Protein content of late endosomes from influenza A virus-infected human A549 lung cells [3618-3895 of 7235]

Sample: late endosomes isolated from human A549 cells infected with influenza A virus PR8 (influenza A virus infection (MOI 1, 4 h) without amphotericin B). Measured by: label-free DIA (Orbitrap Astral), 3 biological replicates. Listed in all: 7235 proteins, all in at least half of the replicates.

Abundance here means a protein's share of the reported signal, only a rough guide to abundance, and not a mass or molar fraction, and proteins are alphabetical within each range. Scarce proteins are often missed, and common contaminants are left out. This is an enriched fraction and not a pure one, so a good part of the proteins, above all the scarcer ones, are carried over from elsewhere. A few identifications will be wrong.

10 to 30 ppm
AASDHPPT (L-aminoadipate-semialdehyde dehydrogenase-phosphopantetheinyl transferase): annotated in: cytoplasm and cytosol; ABCB10 (ATP-binding cassette sub-family B member 10, mitochondrial): annotated in: mitochondrion; ABCD3 (ATP-binding cassette sub-family D member 3): annotated in: peroxisome; ACTR10 (Actin-related protein 10): annotated in: cytoplasm and cytoskeleton; ADRM1 (Proteasomal ubiquitin receptor ADRM1): annotated in: cytoplasm and nucleus; AGAP1 (Arf-GAP with GTPase, ANK repeat and PH domain-containing protein 1): annotated in: cytoplasm; AGFG2 (Arf-GAP domain and FG repeat-containing protein 2); ALDH1A3 (Retinaldehyde dehydrogenase 3): annotated in: cytoplasm; ALDOB (Fructose-bisphosphate aldolase B): annotated in: cytoplasm and cytosol; AMMECR1 (Nuclear protein AMMECR1): annotated in: nucleus; APOL1 (Apolipoprotein L1): annotated in: secreted; APPL2 (DCC-interacting protein 13-beta): annotated in: early endosome membrane and nucleus; AQR (RNA helicase aquarius): annotated in: nucleus and nucleoplasm; ARIH2 (E3 ubiquitin-protein ligase ARIH2): annotated in: nucleus and cytoplasm; ARMC1 (Armadillo repeat-containing protein 1): annotated in: cytoplasm and mitochondrion; ARMCX3 (Armadillo repeat-containing X-linked protein 3): annotated in: mitochondrion and cytoplasm; ATG3 (Ubiquitin-like-conjugating enzyme ATG3): annotated in: cytoplasm; ATXN2L (Ataxin-2-like protein): annotated in: membrane and cytoplasm; BBS4 (BBSome complex member BBS4): annotated in: cytoplasm and cytoskeleton; BCAR1 (Breast cancer anti-estrogen resistance protein 1): annotated in: cell junction and focal adhesion; BCAT1 (Branched-chain-amino-acid aminotransferase, cytosolic): annotated in: cytoplasm; BCR (Breakpoint cluster region protein): annotated in: postsynaptic density and cell projection.
BIRC6 (Dual E2 ubiquitin-conjugating enzyme/E3 ubiquitin-protein ligase BIRC6): annotated in: Golgi and endosome; BLTP2 (Bridge-like lipid transfer protein family member 2): annotated in: cell membrane and endoplasmic reticulum; BMPR1B (Bone morphogenetic protein receptor type-1B): annotated in: cell membrane; BMS1 (Ribosome biogenesis protein BMS1 homolog): annotated in: nucleus and nucleolus; BORCS7 (BLOC-1-related complex subunit 7): annotated in: lysosome; BPGM (Bisphosphoglycerate mutase); BPNT1 (3'(2'),5'-bisphosphate nucleotidase 1); BTN3A3 (Butyrophilin subfamily 3 member A3): annotated in: cell membrane; C1QC (Complement C1q subcomponent subunit C): annotated in: secreted and cell surface; CABLES2 (CDK5 and ABL1 enzyme substrate 2); CAMK2G (Calcium/calmodulin-dependent protein kinase type II subunit gamma): annotated in: sarcoplasmic reticulum membrane; CAPG (Macrophage-capping protein): annotated in: nucleus and cytoplasm; CARMIL1 (F-actin-uncapping protein LRRC16A): annotated in: cytoplasm and cytoskeleton; CBARP (Voltage-dependent calcium channel beta subunit-associated regulatory protein): annotated in: cytoplasmic vesicle and secretory vesicle; CCDC86 (Coiled-coil domain-containing protein 86): annotated in: nucleus and chromosome; CCS (Copper chaperone for superoxide dismutase): annotated in: cytoplasm; CD14 (Monocyte differentiation antigen CD14): annotated in: cell membrane and secreted; CD59 (CD59 glycoprotein): annotated in: cell membrane and secreted; CDC73 (Parafibromin): annotated in: nucleus; CDK17 (Cyclin-dependent kinase 17); CEBPB (CCAAT/enhancer-binding protein beta): annotated in: nucleus and cytoplasm; CENPC (Centromere protein C): annotated in: nucleus and chromosome.
CEP55 (Centrosomal protein of 55 kDa): annotated in: cytoplasm and cytoskeleton; CEP89 (Centrosomal protein of 89 kDa): annotated in: cytoplasm and cytosol; CFB (Complement factor B): annotated in: secreted and cell surface; CGGBP1 (CGG triplet repeat-binding protein 1): annotated in: nucleus; CHIC1 (Cysteine-rich hydrophobic domain-containing protein 1): annotated in: cell membrane and cytoplasmic vesicle; CHPF2 (Chondroitin sulfate glucuronyltransferase): annotated in: Golgi; CLASP2 (CLIP-associating protein 2): annotated in: cytoplasm and cytoskeleton; CLPP (ATP-dependent Clp protease proteolytic subunit, mitochondrial): annotated in: mitochondrion; COL12A1 (Collagen alpha-1(XII) chain): annotated in: secreted and extracellular space; COTL1 (Coactosin-like protein): annotated in: cytoplasm and cytoskeleton; CPSF7 (Cleavage and polyadenylation specificity factor subunit 7): annotated in: nucleus and cytoplasm; CRYBG3 (Very large A-kinase anchor protein); CYC1 (Cytochrome c1, heme protein, mitochondrial): annotated in: mitochondrion; CYLD (Ubiquitin carboxyl-terminal hydrolase CYLD): annotated in: cytoplasm and perinuclear region; DBI (Acyl-CoA-binding protein): annotated in: endoplasmic reticulum and Golgi; DDT (D-dopachrome decarboxylase): annotated in: cytoplasm; DDX10 (Probable ATP-dependent RNA helicase DDX10): annotated in: cytoplasm and nucleus; DDX27 (Probable ATP-dependent RNA helicase DDX27): annotated in: nucleus and nucleolus; DESI2 (Deubiquitinase DESI2): annotated in: cytoplasm; DIP2C (Disco-interacting protein 2 homolog C); DLAT (Dihydrolipoyllysine-residue acetyltransferase component of pyruvate dehydrogenase complex, mitochondrial): annotated in: mitochondrion; DNAJB2 (DnaJ homolog subfamily B member 2): annotated in: cytoplasm and nucleus.
DNMBP (Dynamin-binding protein): annotated in: cytoplasm and Golgi; DOCK1 (Dedicator of cytokinesis protein 1): annotated in: cytoplasm and membrane; DST (Dystonin): annotated in: cytoplasm and cytoskeleton; DUT (Deoxyuridine 5'-triphosphate nucleotidohydrolase, mitochondrial): annotated in: nucleus and mitochondrion; EBNA1BP2 (Probable rRNA-processing protein EBP2): annotated in: nucleus and nucleolus; ECT2 (Protein ECT2): annotated in: nucleus and cytoplasm; EDEM2 (ER degradation-enhancing alpha-mannosidase-like protein 2): annotated in: endoplasmic reticulum; EFL1 (Elongation factor-like GTPase 1); EGLN1 (Egl nine homolog 1): annotated in: cytoplasm and nucleus; EIF2B4 (Translation initiation factor eIF2B subunit delta): annotated in: cytoplasm and cytosol; EML2 (Echinoderm microtubule-associated protein-like 2): annotated in: cytoplasm and cytoskeleton; EOGT (EGF domain-specific O-linked N-acetylglucosamine transferase): annotated in: endoplasmic reticulum; EPB41L4B (Band 4.1-like protein 4B): annotated in: cytoplasm and cell junction; EPS15 (Epidermal growth factor receptor substrate 15): annotated in: cytoplasm and cell membrane; ERCC2 (General transcription and DNA repair factor IIH helicase subunit XPD): annotated in: nucleus and cytoplasm; ERGIC2 (Endoplasmic reticulum-Golgi intermediate compartment protein 2): annotated in: endoplasmic reticulum and Golgi; ERO1B (ERO1-like protein beta): annotated in: endoplasmic reticulum; ESAM (Endothelial cell-selective adhesion molecule): annotated in: cell junction and adherens junction; EXOC2 (Exocyst complex component 2): annotated in: midbody and midbody ring; EXOC8 (Exocyst complex component 8): annotated in: cytoplasm and perinuclear region; EXOSC1 (Exosome complex component CSL4): annotated in: nucleus and nucleolus; EXT2 (Exostosin-2): annotated in: Golgi and endoplasmic reticulum.
FAHD1 (Oxaloacetate tautomerase FAHD1, mitochondrial): annotated in: mitochondrion and cytoplasm; FAHD2A (Oxaloacetate tautomerase FAHD2A, mitochondrial): annotated in: mitochondrion; FAM107B (Protein FAM107B); FAM114A2 (Protein FAM114A2); FAM162A (Protein FAM162A): annotated in: mitochondrion; FAM83H (Protein FAM83H): annotated in: cytoplasm and cytoskeleton; FHIP2A (FHF complex subunit HOOK interacting protein 2A); FLYWCH2 (FLYWCH family member 2); FRAS1 (Extracellular matrix organizing protein FRAS1): annotated in: cell membrane; FUNDC2 (FUN14 domain-containing protein 2): annotated in: mitochondrion and nucleus; GAPDHS (Glyceraldehyde-3-phosphate dehydrogenase, testis-specific): annotated in: cytoplasm; GFM1 (Elongation factor G, mitochondrial): annotated in: mitochondrion; GGCX (Vitamin K-dependent gamma-carboxylase): annotated in: endoplasmic reticulum; GIT1 (ARF GTPase-activating protein GIT1): annotated in: cytoplasm and synapse; GK5 (Glycerol kinase 5): annotated in: cytoplasm; GNG11 (Guanine nucleotide-binding protein G(I)/G(S)/G(O) subunit gamma-11): annotated in: cell membrane; GOLPH3 (Golgi phosphoprotein 3): annotated in: Golgi and mitochondrion; GPRIN2 (G protein-regulated inducer of neurite outgrowth 2); GUCD1 (Protein GUCD1); H2AC11/H2AC7/H2AC20/… (Histone H2A type 1): annotated in: nucleus and chromosome; HELLS (Lymphoid-specific helicase): annotated in: nucleus; HHIPL2 (HHIP-like protein 2): annotated in: secreted.
HLTF (Helicase-like transcription factor): annotated in: cytoplasm and nucleus; HRH1 (Histamine H1 receptor): annotated in: cell membrane; HSPB6 (Heat shock protein beta-6): annotated in: cytoplasm and nucleus; ICE2 (Little elongation complex subunit 2): annotated in: nucleus; IFI35 (Interferon-induced 35 kDa protein): annotated in: cytoplasm and nucleus; IGF2BP3 (Insulin-like growth factor 2 mRNA-binding protein 3): annotated in: nucleus and cytoplasm; IKBKB (Inhibitor of nuclear factor kappa-B kinase subunit beta): annotated in: cytoplasm and nucleus; IL17RA (Interleukin-17 receptor A): annotated in: cell membrane and secreted; IRAK2 (Interleukin-1 receptor-associated kinase-like 2); ITGA1 (Integrin alpha-1): annotated in: membrane; IVD (Isovaleryl-CoA dehydrogenase, mitochondrial): annotated in: mitochondrion; IVL (Involucrin): annotated in: cytoplasm; KCTD10 (BTB/POZ domain-containing adapter for CUL3-mediated RhoA degradation protein 3): annotated in: nucleus; KIAA1671 (Uncharacterized protein KIAA1671); KIF4A (Chromosome-associated kinesin KIF4A): annotated in: nucleus and cytoplasm; KIRREL2 (Kin of IRRE-like protein 2): annotated in: cell membrane; KLC4 (Kinesin light chain 4): annotated in: cytoplasm and cytoskeleton; KNOP1 (Lysine-rich nucleolar protein 1): annotated in: nucleus and nucleolus; LARP4 (La-related protein 4): annotated in: cytoplasm and stress granule; LETM1 (Mitochondrial proton/calcium exchanger protein): annotated in: mitochondrion; LGALSL (Galectin-related protein); LHFPL2 (LHFPL tetraspan subfamily member 2 protein): annotated in: membrane.
LRCH1 (Leucine-rich repeat and calponin homology domain-containing protein 1): annotated in: cytoplasm; LRP5 (Low-density lipoprotein receptor-related protein 5): annotated in: membrane and endoplasmic reticulum; LRRFIP1 (Leucine-rich repeat flightless-interacting protein 1): annotated in: nucleus and cytoplasm; LYPLAL1 (Lysophospholipase-like protein 1): annotated in: cytoplasm and cytosol; MACROD1 (ADP-ribose glycohydrolase MACROD1): annotated in: nucleus; MARVELD2 (MARVEL domain-containing protein 2): annotated in: cell membrane and cell junction; MB21D2 (Nucleotidyltransferase MB21D2); MCM6 (DNA replication licensing factor MCM6): annotated in: nucleus and chromosome; MERTK (Tyrosine-protein kinase Mer): annotated in: cell membrane; MGAM (Maltase-glucoamylase): annotated in: apical cell membrane; MGLL (Monoglyceride lipase): annotated in: cytoplasm and cytosol; MIEN1 (Migration and invasion enhancer 1): annotated in: cytoplasm and cytosol; MLKL (Mixed lineage kinase domain-like protein): annotated in: cytoplasm and cell membrane; MRPL43 (Large ribosomal subunit protein mL43): annotated in: mitochondrion; MRPL47 (Large ribosomal subunit protein uL29m): annotated in: mitochondrion; MRPS28 (Small ribosomal subunit protein bS1m): annotated in: mitochondrion; MTMR2 (Phosphatidylinositol-3,5-bisphosphate 3-phosphatase MTMR2): annotated in: cytoplasm and early endosome membrane; MTX1 (Metaxin-1): annotated in: membrane and mitochondrion; MVD (Diphosphomevalonate decarboxylase): annotated in: cytoplasm; NAE1 (NEDD8-activating enzyme E1 regulatory subunit): annotated in: cell membrane; NCAM1 (Neural cell adhesion molecule 1): annotated in: cell membrane and secreted; NCR3LG1 (Natural cytotoxicity triggering receptor 3 ligand 1): annotated in: cell membrane.
NFU1 (NFU1 iron-sulfur cluster scaffold homolog, mitochondrial): annotated in: mitochondrion and cytoplasm; NINJ1 (Ninjurin-1): annotated in: cell membrane and synaptic cell membrane; NIPSNAP2 (Protein NipSnap homolog 2): annotated in: mitochondrion; NNT (NAD(P) transhydrogenase, mitochondrial): annotated in: mitochondrion; NR3C1 (Glucocorticoid receptor): annotated in: cytoplasm and nucleus; NUP160 (Nuclear pore complex protein Nup160): annotated in: nucleus and nuclear pore complex; NUP37 (Nucleoporin Nup37): annotated in: chromosome and centromere; NUP88 (Nuclear pore complex protein Nup88): annotated in: nucleus and nuclear pore complex; OGFR (Opioid growth factor receptor): annotated in: cytoplasm and nucleus; OSTF1 (Osteoclast-stimulating factor 1): annotated in: cytoplasm; OXSR1 (Serine/threonine-protein kinase OSR1): annotated in: cytoplasm; PAAT (ATPase PAAT): annotated in: cytoplasm and mitochondrion; PABPN1 (Polyadenylate-binding protein 2): annotated in: nucleus and cytoplasm; PAF1 (RNA polymerase II-associated factor 1 homolog): annotated in: nucleus; PALM2AKAP2 (PALM2-AKAP2 fusion protein): annotated in: apical cell membrane; PAM16 (Coronin); PARD6G (Partitioning defective 6 homolog gamma): annotated in: cytoplasm and cell membrane; PCNP (PEST proteolytic signal-containing nuclear protein): annotated in: nucleus; PCSK7 (Proprotein convertase subtilisin/kexin type 7): annotated in: Golgi; PCYT1A (Choline-phosphate cytidylyltransferase A): annotated in: cytoplasm and cytosol; PDHB (Pyruvate dehydrogenase E1 component subunit beta, mitochondrial): annotated in: mitochondrion; PDPK1 (3-phosphoinositide-dependent protein kinase 1): annotated in: cytoplasm and nucleus.
PDS5B (Sister chromatid cohesion protein PDS5 homolog B): annotated in: nucleus; PGGHG (Protein-glucosylgalactosylhydroxylysine glucosidase); PHACTR2 (Phosphatase and actin regulator 2): annotated in: membrane; PHLDA1 (Pleckstrin homology-like domain family A member 1): annotated in: cytoplasm and cytoplasmic vesicle; PIH1D1 (PIH1 domain-containing protein 1): annotated in: nucleus; PIP4K2B (Phosphatidylinositol 5-phosphate 4-kinase type-2 beta): annotated in: endoplasmic reticulum and cell membrane; POLDIP2 (Polymerase delta-interacting protein 2): annotated in: mitochondrion and nucleus; POLR1C (DNA-directed RNA polymerases I and III subunit RPAC1): annotated in: nucleus and nucleolus; POLR1D (DNA-directed RNA polymerases I and III subunit RPAC2): annotated in: nucleus and nucleolus; POLR1E (DNA-directed RNA polymerase I subunit RPA49): annotated in: nucleus and nucleolus; PPCS (Phosphopantothenate--cysteine ligase); PPID (Peptidyl-prolyl cis-trans isomerase D): annotated in: cytoplasm and nucleus; PPM1B (Protein phosphatase 1B): annotated in: cytoplasm and cytosol; PPP6R3 (Serine/threonine-protein phosphatase 6 regulatory subunit 3): annotated in: cytoplasm and nucleus; PROCR (Endothelial protein C receptor): annotated in: membrane; PRRC2A (Protein PRRC2A): annotated in: cytoplasm and nucleus; PSD3 (PH and SEC7 domain-containing protein 3): annotated in: cell membrane and cell projection; PSME4 (Proteasome activator complex subunit 4): annotated in: cytoplasm and cytosol; PSMG3 (Proteasome assembly chaperone 3); PSPC1 (Paraspeckle component 1): annotated in: nucleus and nucleolus; PTPN12 (Tyrosine-protein phosphatase non-receptor type 12): annotated in: cytoplasm and cell junction; PTPN3 (Tyrosine-protein phosphatase non-receptor type 3): annotated in: cell membrane and cytoplasm.
RABGGTA (Geranylgeranyl transferase type-2 subunit alpha); RALGAPB (Ral GTPase-activating protein subunit beta); RAP2A (Ras-related protein Rap-2a): annotated in: midbody and cell projection; RAVER1 (Ribonucleoprotein, PTB binding 1); RBM10 (RNA-binding protein 10): annotated in: nucleus; RCC2 (Protein RCC2): annotated in: nucleus and nucleolus; RDH13 (Retinol dehydrogenase 13): annotated in: mitochondrion; RELCH (RAB11-binding protein RELCH): annotated in: recycling endosome and Golgi; RFC3 (Replication factor C subunit 3): annotated in: nucleus; RGP1 (RAB6A-GEF complex partner protein 2): annotated in: cytoplasm and cytosol; RHOT1 (Mitochondrial Rho GTPase 1): annotated in: mitochondrion; RNF170 (E3 ubiquitin-protein ligase RNF170): annotated in: endoplasmic reticulum; RPA3 (Replication protein A 14 kDa subunit): annotated in: nucleus; RTN4R (Reticulon-4 receptor): annotated in: cell membrane and membrane raft; RYR1 (Ryanodine receptor 1): annotated in: sarcoplasmic reticulum membrane; SAP130 (Histone deacetylase complex subunit SAP130): annotated in: nucleus; SARAF (Store-operated calcium entry-associated regulatory factor): annotated in: endoplasmic reticulum; SCFD2 (Sec1 family domain-containing protein 2); SCYL1 (N-terminal kinase-like protein): annotated in: cytoplasm and cytoskeleton; SF3A2 (Splicing factor 3A subunit 2): annotated in: nucleus; SGPP1 (Sphingosine-1-phosphate phosphatase 1): annotated in: endoplasmic reticulum and cell membrane; SHARPIN (Sharpin): annotated in: cytoplasm and cytosol.
SIPA1L3 (Signal-induced proliferation-associated 1-like protein 3): annotated in: apical cell membrane; SKIC2 (Superkiller complex protein 2): annotated in: nucleus and cytoplasm; SLC30A6 (Zinc transporter 6): annotated in: Golgi; SLC35F5 (Solute carrier family 35 member F5): annotated in: membrane; SLC66A1 (Lysosomal amino acid transporter 1 homolog): annotated in: lysosome; SMAP (Small acidic protein); SMARCE1 (SWI/SNF-related matrix-associated actin-dependent regulator of chromatin subfamily E member 1): annotated in: nucleus; SMCHD1 (Structural maintenance of chromosomes flexible hinge domain-containing protein 1): annotated in: chromosome; SMIM1 (Small integral membrane protein 1): annotated in: cell membrane; SMPD4 (Sphingomyelin phosphodiesterase 4): annotated in: endoplasmic reticulum and Golgi; SNRNP40 (U5 small nuclear ribonucleoprotein 40 kDa protein): annotated in: nucleus; SNX4 (Sorting nexin-4): annotated in: early endosome membrane; ST3GAL5 (Lactosylceramide alpha-2,3-sialyltransferase): annotated in: Golgi; STRN (Striatin): annotated in: cytoplasm and membrane; SULF2 (Extracellular sulfatase Sulf-2): annotated in: endoplasmic reticulum and Golgi; SYNJ1 (Synaptojanin-1): annotated in: cytoplasm and perinuclear region; TANC2 (Protein TANC2): annotated in: cell projection and dendritic spine; TBC1D10B (TBC1 domain family member 10B): annotated in: cytoplasm and cell membrane; TBC1D24 (TBC1 domain family member 24): annotated in: cell membrane and cytoplasm; TBC1D9B (TBC1 domain family member 9B): annotated in: membrane; TECPR2 (Tectonin beta-propeller repeat-containing protein 2); TELO2 (Telomere length regulation protein TEL2 homolog): annotated in: cytoplasm and membrane.
TFG (Protein TFG): annotated in: endoplasmic reticulum; THG1L (Probable tRNA(His) guanylyltransferase): annotated in: cytoplasm and mitochondrion; THSD4 (Thrombospondin type-1 domain-containing protein 4): annotated in: secreted and extracellular space; THYN1 (Thymocyte nuclear protein 1): annotated in: nucleus; TIGAR (Fructose-2,6-bisphosphatase TIGAR): annotated in: cytoplasm and nucleus; TIMP2 (Metalloproteinase inhibitor 2): annotated in: secreted; TMEM106C (Transmembrane protein 106C): annotated in: endoplasmic reticulum and membrane; TMEM151A (Transmembrane protein 151A): annotated in: endoplasmic reticulum and cell projection; TMEM185A (Transmembrane protein 185A): annotated in: cell projection and dendrite; TMEM41A (Transmembrane protein 41A): annotated in: membrane; TMEM67 (Meckelin): annotated in: cell membrane and endoplasmic reticulum; TMEM92 (Transmembrane protein 92): annotated in: membrane; TNFAIP1 (BTB/POZ domain-containing adapter for CUL3-mediated RhoA degradation protein 2): annotated in: cytoplasm and nucleus; TNKS (Poly [ADP-ribose] polymerase tankyrase-1): annotated in: cytoplasm and Golgi; TTC19 (Tetratricopeptide repeat protein 19, mitochondrial): annotated in: mitochondrion; TUBB2A (Tubulin beta-2A chain): annotated in: cytoplasm and cytoskeleton; TUBGCP2 (Gamma-tubulin complex component 2): annotated in: cytoplasm and cytoskeleton; TUBGCP4 (Gamma-tubulin complex component 4): annotated in: cytoplasm and cytoskeleton; TYK2 (Non-receptor tyrosine-protein kinase TYK2); UBA5 (Ubiquitin-like modifier-activating enzyme 5): annotated in: cytoplasm and nucleus; UBA6 (Ubiquitin-like modifier-activating enzyme 6); UBAP1 (Ubiquitin-associated protein 1): annotated in: cytoplasm and cytosol.
UCK2 (Uridine-cytidine kinase 2); USP19 (Ubiquitin carboxyl-terminal hydrolase 19): annotated in: endoplasmic reticulum; USP33 (Ubiquitin carboxyl-terminal hydrolase 33): annotated in: cytoplasm and perinuclear region; USP39 (Ubiquitin carboxyl-terminal hydrolase 39): annotated in: nucleus; VASN (Vasorin): annotated in: membrane and secreted; WASHC3 (WASH complex subunit 3): annotated in: early endosome; WDHD1 (WD repeat and HMG-box DNA-binding protein 1): annotated in: nucleus and nucleoplasm; XPR1 (Solute carrier family 53 member 1): annotated in: cell membrane; XYLT2 (Xylosyltransferase 2): annotated in: Golgi and secreted; YAP1 (Transcriptional coactivator YAP1): annotated in: cytoplasm and nucleus; YIPF2 (Protein YIPF2): annotated in: Golgi and late endosome membrane; ZC3H15 (Zinc finger CCCH domain-containing protein 15): annotated in: cytoplasm and nucleus; ZFYVE19 (Abscission/NoCut checkpoint regulator): annotated in: cytoplasm and cytoskeleton; ZNG1B/ZNG1A (Zinc-regulated GTPase metalloprotein activator 1B): annotated in: nucleus.